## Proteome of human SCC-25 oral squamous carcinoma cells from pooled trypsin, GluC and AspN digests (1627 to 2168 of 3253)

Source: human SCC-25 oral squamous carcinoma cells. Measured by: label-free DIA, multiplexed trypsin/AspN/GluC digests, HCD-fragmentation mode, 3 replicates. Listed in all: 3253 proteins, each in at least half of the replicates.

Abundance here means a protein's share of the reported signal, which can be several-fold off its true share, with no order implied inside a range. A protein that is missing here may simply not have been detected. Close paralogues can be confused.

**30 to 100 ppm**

| gene | name |
| --- | --- |
| ABCE1 | ATP-binding cassette sub-family E member 1 |
| ABI1 | Abl interactor 1 |
| ACOX1 | Peroxisomal acyl-coenzyme A oxidase 1 |
| ACTN3 | Alpha-actinin-3 |
| ADAM10 | Disintegrin and metalloproteinase domain-containing protein 10 |
| AFF4 | AF4/FMR2 family member 4 |
| AGK | Acylglycerol kinase, mitochondrial |
| AIP | AH receptor-interacting protein |
| AK3 | GTP:AMP phosphotransferase AK3, mitochondrial |
| AKAP8 | A-kinase anchor protein 8 |
| AKR7A2 | Aflatoxin B1 aldehyde reductase member 2 |
| ALG2 | Alpha-1,3/1,6-mannosyltransferase ALG2 |
| ALG5 | Dolichyl-phosphate beta-glucosyltransferase |
| ANLN | Anillin |
| ANXA11 | Annexin A11 |
| ANXA8L1 | Annexin A8-like protein 1 |
| APOE | Apolipoprotein E |
| APOO | MICOS complex subunit MIC26 |
| APP | Amyloid-beta precursor protein |
| ARF5 | ADP-ribosylation factor 5 |
| ARFGAP1 | ADP-ribosylation factor GTPase-activating protein 1 |
| ARFIP2 | Arfaptin-2 |
| ARG2 | Arginase-2, mitochondrial |
| ARL8A | ADP-ribosylation factor-like protein 8A |
| ARMCX3 | Armadillo repeat-containing X-linked protein 3 |
| ARPC1A | Actin-related protein 2/3 complex subunit 1A |
| ASS1 | Argininosuccinate synthase |
| ATP2B4 | Plasma membrane calcium-transporting ATPase 4 |
| ATP6AP1 | V-type proton ATPase subunit S1 |
| ATP6V0D1 | V-type proton ATPase subunit d 1 |
| ATP6V1E1 | V-type proton ATPase subunit E 1 |
| ATP6V1G1 | V-type proton ATPase subunit G 1 |
| B4GALT1 | Beta-1,4-galactosyltransferase 1 |
| BACC1 | BPTF-associated chromatin complex component 1 |
| BAG2 | BAG family molecular chaperone regulator 2 |
| BAG6 | Large proline-rich protein BAG6 |
| BAZ1A | Bromodomain adjacent to zinc finger domain protein 1A |
| BCAS2 | Pre-mRNA-splicing factor SPF27 |
| BCAT2 | Branched-chain-amino-acid aminotransferase, mitochondrial |
| BCL2L13 | Bcl-2-like protein 13 |
| BCL9L | B-cell CLL/lymphoma 9-like protein |
| BMS1 | Ribosome biogenesis protein BMS1 homolog |
| BUD31 | Protein BUD31 homolog |
| BYSL | Bystin |
| C8orf82 | UPF0598 protein C8orf82 |
| CALD1 | Caldesmon |
| CAMK2D | Calcium/calmodulin-dependent protein kinase type II subunit delta |
| CAPN1 | Calpain-1 catalytic subunit |
| CAPZA2 | F-actin-capping protein subunit alpha-2 |
| CAST | Calpastatin |
| CD2BP2 | CD2 antigen cytoplasmic tail-binding protein 2 |
| CDA | Cytidine deaminase |
| CDC73 | Parafibromin |
| CDK1 | Cyclin-dependent kinase 1 |
| CDK9 | Cyclin-dependent kinase 9 |
| CEBPB | CCAAT/enhancer-binding protein beta |
| CEBPZ | CCAAT/enhancer-binding protein zeta |
| CFL2 | Cofilin-2 |
| CHERP | Calcium homeostasis endoplasmic reticulum protein |
| CHMP4B | Charged multivesicular body protein 4b |
| CHTOP | Chromatin target of PRMT1 protein |
| CIAO2B | Cytosolic iron-sulfur assembly component 2B |
| CIRBP | Cold-inducible RNA-binding protein |
| CLCC1 | Chloride channel CLIC-like protein 1 |
| CLINT1 | Clathrin interactor 1 |
| CMC1 | COX assembly mitochondrial protein homolog |
| CMPK1 | UMP-CMP kinase |
| CMSS1 | Protein CMSS1 |
| CNNM4 | Metal transporter CNNM4 |
| CNOT1 | CCR4-NOT transcription complex subunit 1 |
| CNP | 2',3'-cyclic-nucleotide 3'-phosphodiesterase |
| CNPY3 | Protein canopy homolog 3 |
| COA6 | Cytochrome c oxidase assembly factor 6 homolog |
| COPG1 | Coatomer subunit gamma-1 |
| COQ5 | 2-methoxy-6-polyprenyl-1,4-benzoquinol methylase, mitochondrial |
| COQ9 | Ubiquinone biosynthesis protein COQ9, mitochondrial |
| COTL1 | Coactosin-like protein |
| COX6B1 | Cytochrome c oxidase subunit 6B1 |
| CPNE3 | Copine-3 |
| CPSF1 | Cleavage and polyadenylation specificity factor subunit 1 |
| CREB1 | Cyclic AMP-responsive element-binding protein 1 |
| CRIP2 | Cysteine-rich protein 2 |
| CROCC | Rootletin |
| CSNK1E | Casein kinase I isoform epsilon |
| CSRP2 | Cysteine and glycine-rich protein 2 |
| CST3 | Cystatin-C |
| CTCF | Transcriptional repressor CTCF |
| CTPS1 | CTP synthase 1 |
| CTSA | Lysosomal protective protein |
| CTSC | Dipeptidyl peptidase 1 |
| CTSH | Pro-cathepsin H |
| CTSL | Procathepsin L |
| CWC27 | Spliceosome-associated protein CWC27 homolog |
| CYFIP1 | Cytoplasmic FMR1-interacting protein 1 |
| DAXX | Death domain-associated protein 6 |
| DCPS | m7GpppX diphosphatase |
| DCTN2 | Dynactin subunit 2 |
| DCXR | L-xylulose reductase |
| DDI2 | Protein DDI1 homolog 2 |
| DHRS7B | Dehydrogenase/reductase SDR family member 7B |
| DHX38 | Pre-mRNA-splicing factor ATP-dependent RNA helicase PRP16 |
| DIABLO | Diablo IAP-binding mitochondrial protein |
| DIAPH1 | Protein diaphanous homolog 1 |
| DLG1 | Disks large homolog 1 |
| DNAJA1 | DnaJ homolog subfamily A member 1 |
| DNAJC5 | DnaJ homolog subfamily C member 5 |
| DNAJC9 | DnaJ homolog subfamily C member 9 |
| DNASE2 | Deoxyribonuclease-2-alpha |
| DNM1L | Dynamin-1-like protein |
| DNM2 | Dynamin-2 |
| DPF2 | Zinc finger protein ubi-d4 |
| DSC2 | Desmocollin-2 |
| DTX3L | E3 ubiquitin-protein ligase DTX3L |
| DTYMK | Thymidylate kinase |
| DYNC1H1 | Cytoplasmic dynein 1 heavy chain 1 |
| ECE1 | Endothelin-converting enzyme 1 |
| ECI2 | Enoyl-CoA delta isomerase 2 |
| EEF1A2 | Elongation factor 1-alpha 2 |
| EEF1E1 | Eukaryotic translation elongation factor 1 epsilon-1 |
| EHD1 | EH domain-containing protein 1 |
| ELOC | Elongin-C |
| EMC2 | ER membrane protein complex subunit 2 |
| EMC4 | ER membrane protein complex subunit 4 |
| EMC6 | ER membrane protein complex subunit 6 |
| ENAH | Protein enabled homolog |
| EP300/CREBBP | Histone acetyltransferase p300 |
| ERGIC2 | Endoplasmic reticulum-Golgi intermediate compartment protein 2 |
| ERGIC3 | Endoplasmic reticulum-Golgi intermediate compartment protein 3 |
| ESYT2 | Extended synaptotagmin-2 |
| ETF1 | Eukaryotic peptide chain release factor subunit 1 |
| EXOSC1 | Exosome complex component CSL4 |
| EXOSC10 | Exosome complex component 10 |
| EXOSC5 | Exosome complex component RRP46 |
| EXOSC9 | Exosome complex component RRP45 |
| FAHD2A | Oxaloacetate tautomerase FAHD2A, mitochondrial |
| FAM136A | Protein FAM136A |
| FAM83B | Protein FAM83B |
| FAR1 | Fatty acyl-CoA reductase 1 |
| FASN | Fatty acid synthase |
| FGFBP1 | Fibroblast growth factor-binding protein 1 |
| FHAD1 | Forkhead-associated domain-containing protein 1 |
| FKBP14 | Peptidyl-prolyl cis-trans isomerase FKBP14 |
| FLII | Protein flightless-1 homolog |
| FLOT2 | Flotillin-2 |
| FN1 | Fibronectin |
| FXR2 | RNA-binding protein FXR2 |
| G6PD | Glucose-6-phosphate 1-dehydrogenase |
| GALNT6 | Polypeptide N-acetylgalactosaminyltransferase 6 |
| GATAD2B | Transcriptional repressor p66-beta |
| GDAP1 | Ganglioside-induced differentiation-associated protein 1 |
| GID8 | Glucose-induced degradation protein 8 homolog |
| GLB1 | Beta-galactosidase |
| GMFB | Glia maturation factor beta |
| GNB4 | Guanine nucleotide-binding protein subunit beta-4 |
| GNL2 | Nucleolar GTP-binding protein 2 |
| GNS | N-acetylglucosamine-6-sulfatase |
| GOLGA7 | Golgin subfamily A member 7 |
| GOLIM4 | Golgi integral membrane protein 4 |
| GON7 | EKC/KEOPS complex subunit GON7 |
| GOPC | Golgi-associated PDZ and coiled-coil motif-containing protein |
| GOSR1 | Golgi SNAP receptor complex member 1 |
| GOSR2 | Golgi SNAP receptor complex member 2 |
| GPAA1 | GPI-anchor transamidase component GPAA1 |
| GPC1 | Glypican-1 |
| GPKOW | G-patch domain and KOW motifs-containing protein |
| GPNMB | Transmembrane glycoprotein NMB |
| GPS1 | COP9 signalosome complex subunit 1 |
| GPX1 | Glutathione peroxidase 1 |
| GSN | Gelsolin |
| GSPT1 | Eukaryotic peptide chain release factor GTP-binding subunit ERF3A |
| GTF2B | Transcription initiation factor IIB |
| GTF3C5 | General transcription factor 3C polypeptide 5 |
| H3C1 | Histone H3.1 |
| H6PD | GDH/6PGL endoplasmic bifunctional protein |
| HARS1 | Histidine--tRNA ligase, cytoplasmic |
| HAT1 | Histone acetyltransferase type B catalytic subunit |
| HDGFL2 | Hepatoma-derived growth factor-related protein 2 |
| HEATR3 | HEAT repeat-containing protein 3 |
| HEBP1 | Heme-binding protein 1 |
| HEXB | Beta-hexosaminidase subunit beta |
| HIBCH | 3-hydroxyisobutyryl-CoA hydrolase, mitochondrial |
| HIGD1A | HIG1 domain family member 1A, mitochondrial |
| HINT2 | Adenosine 5'-monophosphoramidase HINT2 |
| HK2 | Hexokinase-2 |
| HMG20A | High mobility group protein 20A |
| HPCAL1/HPCA | Hippocalcin-like protein 1 |
| HPRT1 | Hypoxanthine-guanine phosphoribosyltransferase |
| HSBP1 | Heat shock factor-binding protein 1 |
| HSPA14 | Heat shock 70 kDa protein 14 |
| IDH1 | Isocitrate dehydrogenase [NADP] cytoplasmic |
| IFIT1 | Antiviral innate immune response effector IFIT1 |
| IFITM1 | Interferon-induced transmembrane protein 1 |
| IGF2R | Cation-independent mannose-6-phosphate receptor |
| IGFBP7 | Insulin-like growth factor-binding protein 7 |
| IK | Protein Red |
| ILKAP | Integrin-linked kinase-associated serine/threonine phosphatase 2C |
| IMP4 | U3 small nucleolar ribonucleoprotein protein IMP4 |
| IPO4 | Importin-4 |
| IRF2BPL | Probable E3 ubiquitin-protein ligase IRF2BPL |
| ISCU | Iron-sulfur cluster assembly enzyme ISCU |
| ISG20L2 | Interferon-stimulated 20 kDa exonuclease-like 2 |
| ITGAV | Integrin alpha-V |
| JAG1 | Protein jagged-1 |
| JMJD6 | Bifunctional arginine demethylase and lysyl-hydroxylase JMJD6 |
| KDM1A | Lysine-specific histone demethylase 1A |
| KIF22 | Kinesin-like protein KIF22 |
| KPNA3 | Importin subunit alpha-4 |
| LAMC1 | Laminin subunit gamma-1 |
| LARP4 | La-related protein 4 |
| LARS1 | Leucine--tRNA ligase, cytoplasmic |
| LASP1 | LIM and SH3 domain protein 1 |
| LONP1 | Lon protease homolog, mitochondrial |
| LRRC41 | Leucine-rich repeat-containing protein 41 |
| LSM6 | U6 snRNA-associated Sm-like protein LSm6 |
| LSM7 | U6 snRNA-associated Sm-like protein LSm7 |
| LSP1 | Lymphocyte-specific protein 1 |
| LSS | Lanosterol synthase |
| LYPD3 | Ly6/PLAUR domain-containing protein 3 |
| LYPLA1 | Acyl-protein thioesterase 1 |
| LYRM7 | Complex III assembly factor LYRM7 |
| MACF1 | Microtubule-actin cross-linking factor 1, isoforms 1/2/3/4/5 |
| MAGOH | Protein mago nashi homolog |
| MAIP1 | m-AAA protease-interacting protein 1, mitochondrial |
| MAN1B1 | Endoplasmic reticulum mannosyl-oligosaccharide 1,2-alpha-mannosidase |
| MAP4 | Microtubule-associated protein 4 |
| MAPRE1 | Microtubule-associated protein RP/EB family member 1 |
| MARCHF5 | E3 ubiquitin-protein ligase MARCHF5 |
| MCU | Calcium uniporter protein, mitochondrial |
| MEAK7 | MTOR-associated protein MEAK7 |
| MED1 | Mediator of RNA polymerase II transcription subunit 1 |
| MED15 | Mediator of RNA polymerase II transcription subunit 15 |
| METAP2 | Methionine aminopeptidase 2 |
| MFAP1 | Microfibrillar-associated protein 1 |
| MFF | Mitochondrial fission factor |
| MGAT1 | Alpha-1,3-mannosyl-glycoprotein 2-beta-N-acetylglucosaminyltransferase |
| MGST1 | Microsomal glutathione S-transferase 1 |
| MGST3 | Glutathione S-transferase 3, mitochondrial |
| MICOS13 | MICOS complex subunit MIC13 |
| MIDEAS | Mitotic deacetylase-associated SANT domain protein |
| MIPEP | Mitochondrial intermediate peptidase |
| MLEC | Malectin |
| MME | Neprilysin |
| MMGT1 | ER membrane protein complex subunit 5 |
| MPC2 | Mitochondrial pyruvate carrier 2 |
| MPST | 3-mercaptopyruvate sulfurtransferase |
| MRPL1 | Large ribosomal subunit protein uL1m |
| MRPL13 | Large ribosomal subunit protein uL13m |
| MRPL16 | Large ribosomal subunit protein uL16m |
| MRPL18 | Large ribosomal subunit protein uL18m |
| MRPL2 | Large ribosomal subunit protein uL2m |
| MRPL22 | Large ribosomal subunit protein uL22m |
| MRPL24 | Large ribosomal subunit protein uL24m |
| MRPL27 | Large ribosomal subunit protein bL27m |
| MRPL28 | Large ribosomal subunit protein bL28m |
| MRPL32 | Large ribosomal subunit protein bL32m |
| MRPL43 | Large ribosomal subunit protein mL43 |
| MRPL48 | Large ribosomal subunit protein mL48 |
| MRPL53 | Large ribosomal subunit protein mL53 |
| MRPL54 | Large ribosomal subunit protein mL54 |
| MRPL58 | Large ribosomal subunit protein mL62 |
| MRPL9 | Large ribosomal subunit protein bL9m |
| MRPS10 | Small ribosomal subunit protein uS10m |
| MRPS11 | Small ribosomal subunit protein uS11m |
| MRPS16 | Small ribosomal subunit protein bS16m |
| MRPS18A | Large ribosomal subunit protein mL66 |
| MRPS21 | Small ribosomal subunit protein bS21m |
| MRPS26 | Small ribosomal subunit protein mS26 |
| MRPS30 | Large ribosomal subunit protein mL65 |
| MRPS31 | Small ribosomal subunit protein mS31 |
| MTA1 | Metastasis-associated protein MTA1 |
| MTHFD2 | Bifunctional methylenetetrahydrofolate dehydrogenase/cyclohydrolase, mitochondrial |
| MTIF2 | Translation initiation factor IF-2, mitochondrial |
| MTX2 | Metaxin-2 |
| MYCBP | c-Myc-binding protein |
| MYL12A | Myosin regulatory light chain 12A |
| NACC1 | Nucleus accumbens-associated protein 1 |
| NAP1L4 | Nucleosome assembly protein 1-like 4 |
| NARS1 | Asparagine--tRNA ligase, cytoplasmic |
| NCEH1 | Neutral cholesterol ester hydrolase 1 |
| NCKAP1 | Nck-associated protein 1 |
| NDUFAF2 | NADH dehydrogenase [ubiquinone] 1 alpha subcomplex assembly factor 2 |
| NDUFB1 | NADH dehydrogenase [ubiquinone] 1 beta subcomplex subunit 1 |
| NDUFB6 | NADH dehydrogenase [ubiquinone] 1 beta subcomplex subunit 6 |
| NDUFB7 | NADH dehydrogenase [ubiquinone] 1 beta subcomplex subunit 7 |
| NELFE | Negative elongation factor E |
| NOC2L | Nucleolar complex protein 2 homolog |
| NOC3L | Nucleolar complex protein 3 homolog |
| NOL11 | Nucleolar protein 11 |
| NOMO1 | BOS complex subunit NOMO1 |
| NOP16 | Nucleolar protein 16 |
| NOP53 | Ribosome biogenesis protein NOP53 |
| NOSIP | Nitric oxide synthase-interacting protein |
| NPC1 | NPC intracellular cholesterol transporter 1 |
| NPLOC4 | Nuclear protein localization protein 4 homolog |
| NPTN | Neuroplastin |
| NQO1 | NAD(P)H dehydrogenase [quinone] 1 |
| NSFL1C | NSFL1 cofactor p47 |
| NUCKS1 | Nuclear ubiquitous casein and cyclin-dependent kinase substrate 1 |
| NUFIP2 | FMR1-interacting protein NUFIP2 |
| NUP160 | Nuclear pore complex protein Nup160 |
| NUP35 | Nucleoporin NUP35 |
| NUP37 | Nucleoporin Nup37 |
| NUP43 | Nucleoporin Nup43 |
| NUP62 | Nuclear pore glycoprotein p62 |
| NUP98 | Nuclear pore complex protein Nup98-Nup96 |
| NUTF2 | Nuclear transport factor 2 |
| NXF1 | Nuclear RNA export factor 1 |
| OAS2 | 2'-5'-oligoadenylate synthase 2 |
| OCIAD1 | OCIA domain-containing protein 1 |
| OCIAD2 | OCIA domain-containing protein 2 |
| OGT | UDP-N-acetylglucosamine--peptide N-acetylglucosaminyltransferase 110 kDa subunit |
| OLA1 | Obg-like ATPase 1 |
| OLR1 | Oxidized low-density lipoprotein receptor 1 |
| ORMDL1 | ORM1-like protein 1 |
| OSBPL9 | Oxysterol-binding protein-related protein 9 |
| PACSIN3 | Protein kinase C and casein kinase substrate in neurons protein 3 |
| PAICS | Bifunctional phosphoribosylaminoimidazole carboxylase/phosphoribosylaminoimidazole succinocarboxamide synthetase |
| PARN | Poly(A)-specific ribonuclease PARN |
| PAWR | PRKC apoptosis WT1 regulator protein |
| PDCD11 | Protein RRP5 homolog |
| PDCD5 | Programmed cell death protein 5 |
| PDHX | Pyruvate dehydrogenase protein X component, mitochondrial |
| PEX14 | Peroxisomal membrane protein PEX14 |
| PFDN1 | Prefoldin subunit 1 |
| PFDN2 | Prefoldin subunit 2 |
| PFDN5 | Prefoldin subunit 5 |
| PFDN6 | Prefoldin subunit 6 |
| PHAX | Phosphorylated adapter RNA export protein |
| PHF14 | PHD finger protein 14 |
| PHF6 | PHD finger protein 6 |
| PHGDH | D-3-phosphoglycerate dehydrogenase |
| PI4K2A | Phosphatidylinositol 4-kinase type 2-alpha |
| PIGK | GPI-anchor transamidase |
| PLEK2 | Pleckstrin-2 |
| PLRG1 | Pleiotropic regulator 1 |
| PLXNB2 | Plexin-B2 |
| POGLUT3 | Protein O-glucosyltransferase 3 |
| POLR1C | DNA-directed RNA polymerases I and III subunit RPAC1 |
| POLR1E | DNA-directed RNA polymerase I subunit RPA49 |
| POLR1G | DNA-directed RNA polymerase I subunit RPA34 |
| POLR2C | DNA-directed RNA polymerase II subunit RPB3 |
| POLR2D | DNA-directed RNA polymerase II subunit RPB4 |
| POLR2I | DNA-directed RNA polymerase II subunit RPB9 |
| PPAN | Suppressor of SWI4 1 homolog |
| PPFIBP1 | Liprin-beta-1 |
| PPHLN1 | Periphilin-1 |
| PPIC | Peptidyl-prolyl cis-trans isomerase C |
| PPIE | Peptidyl-prolyl cis-trans isomerase E |
| PPIL4 | Peptidyl-prolyl cis-trans isomerase-like 4 |
| PPP1R12A | Protein phosphatase 1 regulatory subunit 12A |
| PPP1R14B | Protein phosphatase 1 regulatory subunit 14B |
| PPP2R5C | Serine/threonine-protein phosphatase 2A 56 kDa regulatory subunit gamma isoform |
| PPP4R3A | Serine/threonine-protein phosphatase 4 regulatory subunit 3A |
| PRKAR1A | cAMP-dependent protein kinase type I-alpha regulatory subunit |
| PRKRA | Interferon-inducible double-stranded RNA-dependent protein kinase activator A |
| PRP4K | Serine/threonine-protein kinase PRP4 homolog |
| PRRC2C | Protein PRRC2C |
| PSMD9 | 26S proteasome non-ATPase regulatory subunit 9 |
| PTGS2 | Prostaglandin G/H synthase 2 |
| PTMS | Parathymosin |
| PTPN2 | Tyrosine-protein phosphatase non-receptor type 2 |
| PTPRF | Receptor-type tyrosine-protein phosphatase F |
| PTRH2 | Peptidyl-tRNA hydrolase 2, mitochondrial |
| PUM2 | Pumilio homolog 2 |
| PUM3 | Pumilio homolog 3 |
| PUS1 | Pseudouridylate synthase 1 homolog |
| PYCR1 | Pyrroline-5-carboxylate reductase 1, mitochondrial |
| QSOX2 | Sulfhydryl oxidase 2 |
| RAB22A | Ras-related protein Rab-22A |
| RAB32 | Ras-related protein Rab-32 |
| RAB34 | Ras-related protein Rab-34 |
| RAB35 | Ras-related protein Rab-35 |
| RAB3D | Ras-related protein Rab-3D |
| RAB9A | Ras-related protein Rab-9A |
| RABAC1 | Prenylated Rab acceptor protein 1 |
| RABL3 | Rab-like protein 3 |
| RACGAP1 | Rac GTPase-activating protein 1 |
| RALB | Ras-related protein Ral-B |
| RANBP3 | Ran-binding protein 3 |
| RAP1A | Ras-related protein Rap-1A |
| RAP2B | Ras-related protein Rap-2b |
| RBFOX2 | RNA binding protein fox-1 homolog 2 |
| RBM15 | RNA-binding protein 15 |
| RBM17 | Splicing factor 45 |
| RBM19 | Probable RNA-binding protein 19 |
| RBM34 | RNA-binding protein 34 |
| RBM42 | RNA-binding protein 42 |
| RBM4B | RNA-binding protein 4B |
| RCL1 | RNA 3'-terminal phosphate cyclase-like protein |
| RCN2 | Reticulocalbin-2 |
| RETREG3 | Reticulophagy regulator 3 |
| REXO2 | Oligoribonuclease, mitochondrial |
| REXO4 | RNA exonuclease 4 |
| RFC2 | Replication factor C subunit 2 |
| RHEB | GTP-binding protein Rheb |
| RHOB | Rho-related GTP-binding protein RhoB |
| RMDN1 | Regulator of microtubule dynamics protein 1 |
| RMDN3 | Regulator of microtubule dynamics protein 3 |
| RNF20 | E3 ubiquitin-protein ligase BRE1A |
| RO60 | RNA-binding protein RO60 |
| RPF2 | Ribosome production factor 2 homolog |
| RPP14 | Ribonuclease P protein subunit p14 |
| RPP30 | Ribonuclease P protein subunit p30 |
| RPS6KA4 | Ribosomal protein S6 kinase alpha-4 |
| RRAS | Ras-related protein R-Ras |
| RRP1 | Ribosomal RNA processing protein 1 homolog A |
| RRP15 | RRP15-like protein |
| RRP1B | Ribosomal RNA processing protein 1 homolog B |
| RRP9 | U3 small nucleolar RNA-interacting protein 2 |
| RTN3 | Reticulon-3 |
| SAMM50 | Sorting and assembly machinery component 50 homolog |
| SARS2 | Serine--tRNA ligase, mitochondrial |
| SART1 | U4/U6.U5 tri-snRNP-associated protein 1 |
| SCAF8 | SR-related and CTD-associated factor 8 |
| SCARB2 | Lysosome membrane protein 2 |
| SCD | Stearoyl-CoA desaturase |
| SCRIB | Protein scribble homolog |
| SDAD1 | Protein SDA1 homolog |
| SDCBP | Syntenin-1 |
| SEC11A | Signal peptidase complex catalytic subunit SEC11A |
| SEC22A | Vesicle-trafficking protein SEC22a |
| SEC23B | Protein transport protein Sec23B |
| SEH1L | Nucleoporin SEH1 |
| SEL1L | Protein sel-1 homolog 1 |
| SELENOH | Selenoprotein H |
| SELENOI | Ethanolaminephosphotransferase 1 |
| SENP3 | Sentrin-specific protease 3 |
| SGPP1 | Sphingosine-1-phosphate phosphatase 1 |
| SLC25A1 | Tricarboxylate transport protein, mitochondrial |
| SLC25A10 | Mitochondrial dicarboxylate carrier |
| SLC25A12 | Electrogenic aspartate/glutamate antiporter SLC25A12, mitochondrial |
| SLC27A4 | Long-chain fatty acid transport protein 4 |
| SLC30A7 | Zinc transporter 7 |
| SLC43A3 | Equilibrative nucleobase transporter 1 |
| SLC44A1 | Choline transporter-like protein 1 |
| SLC9A1 | Sodium/hydrogen exchanger 1 |
| SLTM | SAFB-like transcription modulator |
| SMARCB1 | SWI/SNF-related matrix-associated actin-dependent regulator of chromatin subfamily B member 1 |
| SMARCE1 | SWI/SNF-related matrix-associated actin-dependent regulator of chromatin subfamily E member 1 |
| SMC2 | Structural maintenance of chromosomes protein 2 |
| SMC4 | Structural maintenance of chromosomes protein 4 |
| SMU1 | WD40 repeat-containing protein SMU1 |
| SNAP23 | Synaptosomal-associated protein 23 |
| SOD1 | Superoxide dismutase [Cu-Zn] |
| SORD | Sorbitol dehydrogenase |
| SOX15 | Transcription factor SOX-15 |
| SPATS2L | SPATS2-like protein |
| SPCS3 | Signal peptidase complex subunit 3 |
| SPECC1 | Cytospin-B |
| SPNS1 | Protein spinster homolog 1 |
| SPRYD4 | SPRY domain-containing protein 4 |
| SPTLC2 | Serine palmitoyltransferase 2 |
| SRP54 | Signal recognition particle subunit SRP54 |
| SRSF4 | Serine/arginine-rich splicing factor 4 |
| SS18 | Protein SSXT |
| ST14 | Suppressor of tumorigenicity 14 protein |
| STAU1 | Double-stranded RNA-binding protein Staufen homolog 1 |
| STIM1 | Stromal interaction molecule 1 |
| STRAP | Serine-threonine kinase receptor-associated protein |
| SUN1 | SUN domain-containing protein 1 |
| SUN2 | SUN domain-containing protein 2 |
| SUPT4H1 | Transcription elongation factor SPT4 |
| SUPT5H | Transcription elongation factor SPT5 |
| SUPT6H | Transcription elongation factor SPT6 |
| SYMPK | Symplekin |
| SYNJ2BP | Synaptojanin-2-binding protein |
| TACSTD2 | Tumor-associated calcium signal transducer 2 |
| TBCA | Tubulin-specific chaperone A |
| TBL3 | Transducin beta-like protein 3 |
| TENM2 | Teneurin-2 |
| TFB2M | Dimethyladenosine transferase 2, mitochondrial |
| THYN1 | Thymocyte nuclear protein 1 |
| TIMM10 | Mitochondrial import inner membrane translocase subunit Tim10 |
| TIMP3 | Metalloproteinase inhibitor 3 |
| TJP1 | Tight junction protein 1 |
| TMED5 | Transmembrane emp24 domain-containing protein 5 |
| TMEM214 | Transmembrane protein 214 |
| TMEM256 | Transmembrane protein 256 |
| TMEM41B | Transmembrane protein 41B |
| TMX2 | Thioredoxin-related transmembrane protein 2 |
| TMX3 | Protein disulfide-isomerase TMX3 |
| TNPO1 | Transportin-1 |
| TOM1 | Target of Myb1 membrane trafficking protein |
| TOMM34 | Mitochondrial import receptor subunit TOM34 |
| TOR1B | Torsin-1B |
| TOX4 | TOX high mobility group box family member 4 |
| TPX2 | Targeting protein for Xklp2 |
| TRA2A | Transformer-2 protein homolog alpha |
| TRIM25 | E3 ubiquitin/ISG15 ligase TRIM25 |
| TRIP11 | Thyroid receptor-interacting protein 11 |
| TRIP12 | E3 ubiquitin-protein ligase TRIP12 |
| TRMT112 | Multifunctional methyltransferase subunit TRM112-like protein |
| TRPM6 | Transient receptor potential cation channel subfamily M member 6 |
| TSPAN6 | Tetraspanin-6 |
| TUBB2A/TUBB2B | Tubulin beta-2A chain |
| TXLNA | Alpha-taxilin |
| UBE2G2 | Ubiquitin-conjugating enzyme E2 G2 |
| UBE2M | NEDD8-conjugating enzyme Ubc12 |
| UCHL1 | Ubiquitin carboxyl-terminal hydrolase isozyme L1 |
| UCHL5 | Ubiquitin carboxyl-terminal hydrolase isozyme L5 |
| UFM1 | Ubiquitin-fold modifier 1 |
| UFSP2 | Ufm1-specific protease 2 |
| UGDH | UDP-glucose 6-dehydrogenase |
| UPP1 | Uridine phosphorylase 1 |
| USP10 | Ubiquitin carboxyl-terminal hydrolase 10 |
| USP39 | Ubiquitin carboxyl-terminal hydrolase 39 |
| UTP14A | U3 small nucleolar RNA-associated protein 14 homolog A |
| UTP15 | U3 small nucleolar RNA-associated protein 15 homolog |
| UTP18 | U3 small nucleolar RNA-associated protein 18 homolog |
| UTP20 | Small subunit processome component 20 homolog |
| UTP4 | U3 small nucleolar RNA-associated protein 4 homolog |
| VAMP8 | Vesicle-associated membrane protein 8 |
| VTI1B | Vesicle transport through interaction with t-SNAREs homolog 1B |
| WARS1 | Tryptophan--tRNA ligase, cytoplasmic |
| WDHD1 | WD repeat and HMG-box DNA-binding protein 1 |
| WDR46 | WD repeat-containing protein 46 |
| WDR55 | WD repeat-containing protein 55 |
| WDR74 | WD repeat-containing protein 74 |
| WDR82 | WD repeat-containing protein 82 |
| WRNIP1 | ATPase WRNIP1 |
| WTAP | Pre-mRNA-splicing regulator WTAP |
| XPO5 | Exportin-5 |
| XRCC1 | DNA repair protein XRCC1 |
| YARS2 | Tyrosine--tRNA ligase, mitochondrial |
| YIPF3 | Protein YIPF3 |
| YIPF4 | Protein YIPF4 |
| YLPM1 | YLP motif-containing protein 1 |
| YY1 | Transcriptional repressor protein YY1 |
| ZFR | Zinc finger RNA-binding protein |
| ZNRD2 | Protein ZNRD2 |
| ZRANB2 | Zinc finger Ran-binding domain-containing protein 2 |

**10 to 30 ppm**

| gene | protein name |
| --- | --- |
| AAAS | Aladin |
| ADGRE5 | Adhesion G protein-coupled receptor E5 |
| APRT | Adenine phosphoribosyltransferase |
| ATP6V0A1 | V-type proton ATPase 116 kDa subunit a 1 |
| CISD2 | CDGSH iron-sulfur domain-containing protein 2 |
| COX20 | Cytochrome c oxidase assembly protein COX20, mitochondrial |
| DHX16 | Pre-mRNA-splicing factor ATP-dependent RNA helicase DHX16 |
| NOB1 | RNA-binding protein NOB1 |
| PDIA5 | Protein disulfide-isomerase A5 |
| RRP8 | Ribosomal RNA-processing protein 8 |
| XXYLT1 | Xyloside xylosyltransferase 1 |